## TG 54:9

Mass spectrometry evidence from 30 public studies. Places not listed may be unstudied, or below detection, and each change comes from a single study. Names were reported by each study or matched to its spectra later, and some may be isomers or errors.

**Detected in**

• blood plasma (Homo sapiens): 8 studies
• liver (Mus musculus): 4 studies
• blood serum (Homo sapiens): 3 studies
• feces (Homo sapiens): 3 studies
• blood plasma (Rattus norvegicus): 2 studies
• fruit (Fragaria x ananassa): 1 study
• BT-549 cells (Homo sapiens): 1 study
• hepatocytes (Homo sapiens): 1 study
• Hep3B cells (Homo sapiens): 1 study
• retina (Mus musculus): 1 study
• sciatic nerve (Mus musculus): 1 study
• blood plasma (Mus musculus): 1 study
• epididymal adipose tissue (Mus musculus): 1 study
• cerebral cortex (Mus musculus): 1 study
• skeletal muscle (Mus musculus): 1 study
• cecum (Mus musculus): 1 study
• cecum (Mus musculus with Bacteroides thetaiotaomicron): 1 study
• kidney (Mus musculus): 1 study
• blood serum (Mus musculus): 1 study
• feces (Mus musculus): 1 study
• supraspinatus muscle (Rattus norvegicus): 1 study
• blood serum (Rattus norvegicus): 1 study
• fruit (Solanum lycopersicum): 1 study
• feces (microbial community with Homo sapiens): 1 study

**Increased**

• blood plasma of healthy adults in a meal-challenge crossover study; GLA-rich borage oil meal vs control fat meal, both at 2 h: 63× (n=20)
• blood plasma of healthy adults in a meal-challenge crossover study; GLA-rich borage oil meal vs control fat meal, both at 4 h: 90× (n=20)
• blood plasma of healthy adults in a meal-challenge crossover study; 2 h after GLA-rich meal vs fasting baseline: 55× (n=22)
• blood plasma of healthy adult volunteers; 2 h vs 0 h after a gamma-linolenic acid (borage oil) meal: 55× (n=22)
• blood plasma of healthy adult volunteers; 4 h vs 0 h after a gamma-linolenic acid (borage oil) meal: 69× (n=22)
• blood plasma of healthy adult volunteers; gamma-linolenic acid (borage oil) meal vs control-fat meal, 2 h after the meal: 32× (n=20)
• blood plasma of healthy adult volunteers; gamma-linolenic acid (borage oil) meal vs control-fat meal, 4 h after the meal: 70× (n=20)
• blood plasma of healthy adults; 2 h after GLA-rich borage oil meal vs before the meal: 35× (n=22)
• blood plasma of healthy adults; 4 h after GLA-rich borage oil meal vs before the meal: 43× (n=22)
• blood plasma of healthy adults; GLA-rich borage oil meal vs control fat meal, both 2 h after the meal: 27× (n=20)
• blood plasma of healthy adults; GLA-rich borage oil meal vs control fat meal, both 4 h after the meal: 43× (n=20)
• blood plasma of healthy adults; 2 h vs 0 h after gamma-linolenic acid fat meal: 47× (n=22)
• blood plasma of healthy adults; 4 h vs 0 h after gamma-linolenic acid fat meal: 55× (n=22)
• blood plasma of healthy adults; gamma-linolenic acid fat meal vs control fat meal, 2 h after the meal: 46× (n=20)
• blood plasma of healthy adults; gamma-linolenic acid fat meal vs control fat meal, 4 h after the meal: 44× (n=20)
• blood plasma of healthy adults; 2 h vs 0 h after a gamma-linolenic acid-rich fat meal: 22× (n=22)
• blood plasma of healthy adults; 4 h vs 0 h after a gamma-linolenic acid-rich fat meal: 29× (n=22)
• blood plasma of healthy adults; gamma-linolenic acid-rich fat vs control fat meal, 2 h after the meal: 21× (n=20)
• blood plasma of healthy adults; gamma-linolenic acid-rich fat vs control fat meal, 4 h after the meal: 25× (n=20)
• blood plasma of healthy adult volunteers; GLA fat meal (2 h) vs control fat meal (2 h): 640× (n=20)
• blood plasma of healthy adult volunteers; GLA fat meal (4 h) vs control fat meal (4 h): 980× (n=20)
• blood plasma of healthy adult volunteers; 2 h after GLA fat meal vs baseline: 570× (n=22)
• blood plasma of healthy adult volunteers; 4 h after GLA fat meal vs baseline: 720× (n=22)
• blood plasma of healthy adult humans; 2 h vs 0 h after gamma-linolenic acid fat meal: 130× (n=22)
• blood plasma of healthy adult humans; 4 h vs 0 h after gamma-linolenic acid fat meal: 170× (n=22)
• blood plasma of healthy adult humans; gamma-linolenic acid fat meal vs control fat meal, at 2 h: 130× (n=20)
• blood plasma of healthy adult humans; gamma-linolenic acid fat meal vs control fat meal, at 4 h: 130× (n=20)
• blood plasma of healthy adults; GLA-rich borage oil meal vs control fat meal, 2 h after the meal: 640× (n=20)
• blood plasma of healthy adults; GLA-rich borage oil meal vs control fat meal, 4 h after the meal: 870× (n=20)
• blood plasma of healthy adults; 2 h after GLA-rich borage oil meal vs before the meal: 930× (n=22)
• blood plasma of healthy adults; 4 h after GLA-rich borage oil meal vs before the meal: 1100× (n=22)
• blood plasma of healthy adults; gamma-linolenic acid (borage oil) meal vs control fat meal, both at 4 h: quantified only in GLA fat 4 h (n=20)
• human BT-549 breast cancer cells; eleostearic acid (25 µM, 8 h) vs vehicle, both with non-targeting siRNA: 440× (n=3)
• human BT-549 breast cancer cells; eleostearic acid (25 µM, 8 h) vs vehicle, both with ACSL1 siRNA: 200× (n=3)
• human Hep3B cells expressing wild-type PNPLA3; oleic acid (24 h) vs basal medium, in wild-type PNPLA3 cells: 4.5× (n=12)
• human Hep3B cells expressing PNPLA3(I148M); oleic acid (24 h) vs basal medium, in PNPLA3(I148M) cells: 3.7× (n=12)
• liver of adult male C57BL/6JRcc mice; high-fat diet vs control diet after lactation, control diet from mother and during lactation: 6.4× (n=3)
• liver of adult male C57BL/6 mice; maternal high-fat diet vs maternal control diet, offspring on control diet: 6.7× (n=5)
• left supraspinatus muscle of rats; 10 days after rotator cuff tear vs before tear: 11× (n=5)
• left supraspinatus muscle of rats; 30 days after rotator cuff tear vs before tear: 11× (n=5)
• left supraspinatus muscle of rats; 60 days after rotator cuff tear vs before tear: 18× (n=5)

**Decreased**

• plasma of obese postmenopausal breast cancer survivors on the Ornish diet weight-loss program; 1 month vs baseline on the Ornish diet: 1.7× (n=10)
• blood plasma of rats fed a low-fat control diet; after meal vs before meal, control low-fat diet: 1.8× (n=10)
• blood plasma of rats fed a high-fat diet; after meal vs before meal, high-fat diet: 5.3× (n=10)
• blood plasma of rats fed a high-fat diet vs blood plasma of rats fed a low-fat control diet; high-fat diet vs low-fat control diet, before meal: 2.1× (n=10)
• blood plasma of rats fed a high-fat diet vs blood plasma of rats fed a low-fat control diet; high-fat diet vs low-fat control diet, after meal: 5.9× (n=10)
• liver of male C57BL/6J mice; aged (112 weeks) vs young (8 weeks): 2.1× (n=5)
• liver of adult male C57BL/6 mice; macrophage Hif1a knockout vs wild type, maternal high-fat diet and control diet for offspring: 12× (n=5)